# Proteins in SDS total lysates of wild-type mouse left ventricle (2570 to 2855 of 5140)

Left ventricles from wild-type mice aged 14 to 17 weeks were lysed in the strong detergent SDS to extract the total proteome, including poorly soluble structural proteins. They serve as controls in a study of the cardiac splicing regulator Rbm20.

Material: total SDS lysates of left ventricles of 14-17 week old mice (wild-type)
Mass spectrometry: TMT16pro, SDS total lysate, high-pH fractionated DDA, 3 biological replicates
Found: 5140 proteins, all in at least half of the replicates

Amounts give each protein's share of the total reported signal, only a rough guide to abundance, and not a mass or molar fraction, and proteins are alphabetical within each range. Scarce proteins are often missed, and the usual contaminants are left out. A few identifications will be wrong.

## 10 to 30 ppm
gene	protein
Abcc4	ATP-binding cassette sub-family C member 4
Abhd10	Palmitoyl-protein thioesterase ABHD10, mitochondrial
Acsl5	Long-chain-fatty-acid--CoA ligase 5
Adpgk	ADP-dependent glucokinase
Adprs	ADP-ribosylhydrolase ARH3
Afap1l1	Actin filament-associated protein 1-like 1
Aimp2	Aminoacyl tRNA synthase complex-interacting multifunctional protein 2
Akr1e2	1,5-anhydro-D-fructose reductase
Alad	Delta-aminolevulinic acid dehydratase
Aldh18a1	Delta-1-pyrroline-5-carboxylate synthase
Alox5	Polyunsaturated fatty acid 5-lipoxygenase
Ambp	Protein AMBP
Arf6	ADP-ribosylation factor 6
Arg1	Arginase-1
Arhgap12	Rho GTPase-activating protein 12
Ash2l	Set1/Ash2 histone methyltransferase complex subunit ASH2
Aspscr1	Tether containing UBX domain for GLUT4
Atp6v1d	V-type proton ATPase subunit D
Atp6v1h	V-type proton ATPase subunit H
Bst2	Bone marrow stromal antigen 2
Calcoco1	Calcium-binding and coiled-coil domain-containing protein 1
Cask	Peripheral plasma membrane protein CASK
Casp6	Caspase-6
Ccs	Copper chaperone for superoxide dismutase
Cd5l	CD5 antigen-like
Cds2	Phosphatidate cytidylyltransferase 2
Clcc1	Chloride channel CLIC-like protein 1
Clic4	Chloride intracellular channel protein 4
Clic5	Chloride intracellular channel protein 5
Cmpk1	UMP-CMP kinase
Coasy	Bifunctional coenzyme A synthase
Col5a2	Collagen alpha-2(V) chain
Colgalt1	Procollagen galactosyltransferase 1
Cox20	Cytochrome c oxidase assembly protein COX20, mitochondrial
Cpn1	Carboxypeptidase N catalytic chain
Cpsf1	Cleavage and polyadenylation specificity factor subunit 1
Csk	Tyrosine-protein kinase CSK
Csrp1	Cysteine and glycine-rich protein 1
Ctnnbl1	Beta-catenin-like protein 1
Ctsz	Cathepsin Z
Cutc	Copper homeostasis protein cutC homolog
Cyp2d22	Cytochrome P450
Dbi	Acyl-CoA-binding protein
Dcps	m7GpppX diphosphatase
Dctn3	Dynactin subunit 3
Ddx3y	ATP-dependent RNA helicase DDX3Y
Dgke	Diacylglycerol kinase epsilon
Dhdh	Trans-1,2-dihydrobenzene-1,2-diol dehydrogenase
Dmac2l	ATP synthase subunit s, mitochondrial
Dnajb2	DnaJ homolog subfamily B member 2
Dut	Deoxyuridine 5'-triphosphate nucleotidohydrolase
Ears2	Nondiscriminating glutamyl-tRNA synthetase EARS2, mitochondrial
Ece1	Endothelin-converting enzyme 1
Elac2	Zinc phosphodiesterase ELAC protein 2
Eloa	Elongin-A
Entpd2	Ectonucleoside triphosphate diphosphohydrolase 2
Epha4	Ephrin type-A receptor 4
Ero1a	ERO1-like protein alpha
Fam185a	Protein FAM185A
Fam98b	Protein FAM98B
Fer	Tyrosine-protein kinase Fer
Fhod1	FH1/FH2 domain-containing protein 1
Fis1	Mitochondrial fission 1 protein
Fmnl1	Formin-like protein 1
Fubp1	Far upstream element-binding protein 1
Gde1	Glycerophosphodiester phosphodiesterase 1
Get4	Golgi to ER traffic protein 4 homolog
Gfus	GDP-L-fucose synthase
Glyr1	Cytokine-like nuclear factor N-PAC
Gmds	GDP-mannose 4,6 dehydratase
Gmfb	Glia maturation factor beta
Gnb5	Guanine nucleotide-binding protein subunit beta-5
Gnpda1	Glucosamine-6-phosphate deaminase 1
Gpat3	Glycerol-3-phosphate acyltransferase 3
Gramd4	GRAM domain-containing protein 4
Grb14	Growth factor receptor-bound protein 14
Gstm5	Glutathione S-transferase Mu 5
Gstp1	Glutathione S-transferase P 1
H1-1	Histone H1.1
H2bc21	Histone H2B type 2-E
Hdgfl2	Hepatoma-derived growth factor-related protein 2
Hdhd2	Haloacid dehalogenase-like hydrolase domain-containing protein 2
Hectd3	E3 ubiquitin-protein ligase HECTD3
Hectd4	HECT domain E3 ubiquitin protein ligase 4
Hint2	Adenosine 5'-monophosphoramidase HINT2
Hmgn1	Non-histone chromosomal protein HMG-14
Hmgn3	High mobility group nucleosome-binding domain-containing protein 3
Hnrnpdl	Heterogeneous nuclear ribonucleoprotein D-like
Hnrnph3	Heterogeneous nuclear ribonucleoprotein H3
Hspb2	Heat shock protein beta-2
Hspb6	Heat shock protein beta-6
Hspb8	Heat shock protein beta-8
Htt	Huntingtin
Hycc1	Hyccin
Ilvbl	2-hydroxyacyl-CoA lyase 2
Impact	Protein IMPACT
Inpp4b	Type II inositol 3,4-bisphosphate 4-phosphatase
Inpp5j	Phosphatidylinositol 4,5-bisphosphate 5-phosphatase A
Ipo4	Importin-4
Irgm1	Immunity-related GTPase family M protein 1
Iscu	Iron-sulfur cluster assembly enzyme ISCU
Isoc2a	Isochorismatase domain-containing protein 2A
Itch	E3 ubiquitin-protein ligase Itchy
Kank1	KN motif and ankyrin repeat domains 1
Kdsr	3-ketodihydrosphingosine reductase
Khk	Ketohexokinase
Kras	GTPase KRas
Lgals9	Galectin-9
Lias	Lipoyl synthase, mitochondrial
Lrrc40	Leucine-rich repeat-containing protein 40
Lrrfip1	Leucine-rich repeat flightless-interacting protein 1
Map1lc3a	Microtubule-associated protein 1 light chain 3 alpha
Map3k5	Mitogen-activated protein kinase kinase kinase 5
Mapk9	Mitogen-activated protein kinase 9
Mapre3	Microtubule-associated protein RP/EB family member 3
Masp2	Mannan-binding lectin serine protease 2
Mavs	Mitochondrial antiviral-signaling protein
Mcat	Malonyl-CoA-acyl carrier protein transacylase, mitochondrial
Mcl1	Induced myeloid leukemia cell differentiation protein Mcl-1 homolog
Mcu	Calcium uniporter protein, mitochondrial
Mecr	Enoyl-[acyl-carrier-protein] reductase, mitochondrial
Mgam	Maltase-glucoamylase
Mlst8	Target of rapamycin complex subunit LST8
Mmab	Corrinoid adenosyltransferase MMAB
Mmrn1	Multimerin-1
Mprip	Myosin phosphatase Rho-interacting protein
Mpst	3-mercaptopyruvate sulfurtransferase
Mrpl27	Large ribosomal subunit protein bL27m
Mrpl47	Large ribosomal subunit protein uL29m
Mrps23	Small ribosomal subunit protein mS23
Mrps26	Small ribosomal subunit protein mS26
Msi2	RNA-binding protein Musashi homolog 2
Mta1	Metastasis-associated protein MTA1
Mtco1	Cytochrome c oxidase subunit 1
Mtmr6	Phosphatidylinositol-3,5-bisphosphate 3-phosphatase MTMR6
Mtnd5	NADH-ubiquinone oxidoreductase chain 5
Mtr	Methionine synthase
Mtx1	Metaxin-1
Myl1	Myosin light chain 1/3, skeletal muscle isoform
Naa35	N-alpha-acetyltransferase 35, NatC auxiliary subunit
Nagk	N-acetyl-D-glucosamine kinase
Ncstn	Nicastrin
Ndufb3	NADH dehydrogenase [ubiquinone] 1 beta subcomplex subunit 3
Nfkb2	Nuclear factor NF-kappa-B p100 subunit
Npc1	NPC intracellular cholesterol transporter 1
Nqo2	Ribosyldihydronicotinamide dehydrogenase [quinone]
Nudt7	Peroxisomal coenzyme A diphosphatase NUDT7
Nup107	Nuclear pore complex protein Nup107
Nup205	Nucleoporin 205
Ogfr	Opioid growth factor receptor
Osbpl11	Oxysterol-binding protein-related protein 11
Osgep	tRNA N6-adenosine threonylcarbamoyltransferase
Pde1c	Dual specificity calcium/calmodulin-dependent 3',5'-cyclic nucleotide phosphodiesterase 1C
Pde5a	cGMP-specific 3',5'-cyclic phosphodiesterase
Pdxdc1	Pyridoxal-dependent decarboxylase domain-containing protein 1
Pdxk	Pyridoxal kinase
Pecr	Peroxisomal trans-2-enoyl-CoA reductase
Pex1	Peroxisomal ATPase PEX1
Pgam1	Phosphoglycerate mutase 1
Pi4k2a	Phosphatidylinositol 4-kinase type 2-alpha
Pik3ca	Phosphatidylinositol 4,5-bisphosphate 3-kinase catalytic subunit alpha isoform
Pin1	Peptidyl-prolyl cis-trans isomerase NIMA-interacting 1
Pip4k2b	Phosphatidylinositol 5-phosphate 4-kinase type-2 beta
Pithd1	PITH domain-containing protein 1
Pklr	Pyruvate kinase PKLR
Plcd3	1-phosphatidylinositol 4,5-bisphosphate phosphodiesterase delta-3
Plek	Pleckstrin
Plscr4	Phospholipid scramblase 4
Plxdc2	Plexin domain-containing protein 2
Pnkp	Bifunctional polynucleotide phosphatase/kinase
Pon2	Serum paraoxonase/arylesterase 2
Ppa1	Inorganic pyrophosphatase
Ppat	Amidophosphoribosyltransferase
Ppme1	Protein phosphatase methylesterase 1
Ppp1r21	Protein phosphatase 1 regulatory subunit 21
Ppp2r5c	Serine/threonine-protein phosphatase 2A 56 kDa regulatory subunit gamma isoform
Ppp6c	Serine/threonine-protein phosphatase 6 catalytic subunit
Ppp6r1	Serine/threonine-protein phosphatase 6 regulatory subunit 1
Prkce	Protein kinase C epsilon type
Prkra	Interferon-inducible double-stranded RNA-dependent protein kinase activator A
Prpf3	U4/U6 small nuclear ribonucleoprotein Prp3
Prune2	Protein prune homolog 2
Psmb3	Proteasome subunit beta type-3
Psmb6	Proteasome subunit beta type-6
Psmb8	Proteasome subunit beta type-8
Psme4	Proteasome activator complex subunit 4
Ptgds	Prostaglandin-H2 D-isomerase
Ptgs1	Prostaglandin G/H synthase 1
Ptk2	Focal adhesion kinase 1
Ptpa	Serine/threonine-protein phosphatase 2A activator
Ptpmt1	Phosphatidylglycerophosphatase and protein-tyrosine phosphatase 1
Puf60	Poly(U)-binding-splicing factor PUF60
Pxn	Paxillin
Rab3d	Ras-related protein Rab-3D
Rab3ip	Rab-3A-interacting protein
Rabac1	Prenylated Rab acceptor protein 1
Rae1	mRNA export factor
Ranbp3	Ran-binding protein 3
Rap1gap2	Rap1 GTPase-activating protein 2
Rap1gds1	Rap1 GTPase-GDP dissociation stimulator 1
Rbm26	RNA-binding protein 26
Rbmx	RNA-binding motif protein, X chromosome
Rcc2	Protein RCC2
Ric8a	Chaperone Ric-8A
Rilpl1	RILP-like protein 1
Ripor1	Rho family-interacting cell polarization regulator 1
Rmdn3	Regulator of microtubule dynamics protein 3
Rnf14	E3 ubiquitin-protein ligase RNF14
Rnf207	RING finger protein 207
RO60	RNA-binding protein Ro60
Rpusd4	Pseudouridylate synthase RPUSD4, mitochondrial
Rragc	Ras-related GTP-binding protein C
S100a10	Protein S100-A10
Sar1b	Small COPII coat GTPase SAR1B
Sarnp	SAP domain-containing ribonucleoprotein
Scin	Scinderin
Sdsl	Serine dehydratase-like
Sec11a	Signal peptidase complex catalytic subunit SEC11A
Sec14l2	SEC14-like protein 2
Serhl	Serine hydrolase-like protein
Serpina10	Protein Z-dependent protease inhibitor
Serpinf1	Pigment epithelium-derived factor
Sgpp1	Sphingosine-1-phosphate phosphatase 1
Sh3gl1	Endophilin-A2
Sirt2	NAD-dependent protein deacetylase sirtuin-2
Slc29a1	Equilibrative nucleoside transporter 1
Slfn5	Schlafen family member 5
Smarcd2	SWI/SNF-related matrix-associated actin-dependent regulator of chromatin subfamily D member 2
Smarce1	SWI/SNF-related matrix-associated actin-dependent regulator of chromatin subfamily E member 1
Snx18	Sorting nexin-18
Spast	Spastin
Srsf10	Serine/arginine-rich splicing factor 10
Ssrp1	FACT complex subunit SSRP1
Stag2	Cohesin subunit SA-2
Stbd1	Starch-binding domain-containing protein 1
Steap3	Metalloreductase STEAP3
Stx5	Syntaxin-5
Sub1	Activated RNA polymerase II transcriptional coactivator p15
Syt1	Synaptotagmin-1
Tapt1	Transmembrane anterior posterior transformation protein 1
Tbc1d15	TBC1 domain family member 15
Tbc1d17	TBC1 domain family member 17
Tbc1d24	TBC1 domain family member 24
Tcea1	Transcription elongation factor A protein 1
Tecpr1	Tectonin beta-propeller repeat-containing protein 1
Tecrl	Trans-2,3-enoyl-CoA reductase-like
Tfip11	Tuftelin-interacting protein 11
Tgtp2	T-cell-specific guanine nucleotide triphosphate-binding protein 2
Thnsl2	Threonine synthase-like 2
Tigar	Fructose-2,6-bisphosphatase TIGAR
Tkfc	Triokinase/FMN cyclase
Tmem126a	Transmembrane protein 126A
Tnks1bp1	182 kDa tankyrase-1-binding protein
Tomm40l	Mitochondrial import receptor subunit TOM40B
Tprg1l	Tumor protein p63-regulated gene 1-like protein
Tpt1	Translationally-controlled tumor protein
Trappc10	Trafficking protein particle complex subunit 10
Trappc5	Trafficking protein particle complex subunit 5
Trim12c	Tripartite motif-containing 12C
Trim47	E3 ubiquitin-protein ligase TRIM47
Trmt10c	tRNA methyltransferase 10 homolog C
Tsnax	Translin-associated protein X
Txnip	Thioredoxin-interacting protein
U2af1	Splicing factor U2AF 35 kDa subunit
Ube2z	Ubiquitin-conjugating enzyme E2 Z
Ube4a	Ubiquitin conjugation factor E4 A
Ufsp2	Ufm1-specific protease 2
Ugdh	UDP-glucose 6-dehydrogenase
Umps	Uridine 5'-monophosphate synthase
Uqcrh	Cytochrome b-c1 complex subunit 6, mitochondrial
Usp2	Ubiquitin carboxyl-terminal hydrolase 2
Vamp3	Vesicle-associated membrane protein 3
Vasp	Vasodilator-stimulated phosphoprotein
Vbp1	Prefoldin subunit 3
Vps52	Vacuolar protein sorting-associated protein 52 homolog
Washc4	WASH complex subunit 4
Washc5	WASH complex subunit 5
Wdr48	WD repeat-containing protein 48
Wdr5	WD repeat-containing protein 5
Wdr82	WD repeat-containing protein 82
Xrcc5	X-ray repair cross-complementing protein 5
Xrn2	5'-3' exoribonuclease 2
Zbtb20	Zinc finger and BTB domain-containing protein 20
Zc3h7b	Zinc finger CCCH type-containing 7B
Znfx1	NFX1-type zinc finger-containing protein 1
Zyx	Zyxin